== Gly-Val ==

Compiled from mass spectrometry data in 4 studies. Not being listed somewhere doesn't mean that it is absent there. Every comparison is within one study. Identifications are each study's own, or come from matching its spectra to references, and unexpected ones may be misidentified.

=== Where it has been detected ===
  jejunum lumen (Homo sapiens)  1 study
  blood serum (Homo sapiens)  1 study
  blood plasma (Mus musculus)  1 study
  cecal contents (Mus musculus)  1 study
  cecal contents (Mus musculus with Eggerthella lenta)  1 study
  large intestine contents (Mus musculus)  1 study
  large intestine contents (Mus musculus with Eggerthella lenta)  1 study
  small intestine contents (Mus musculus)  1 study
  small intestine contents (Mus musculus with Eggerthella lenta)  1 study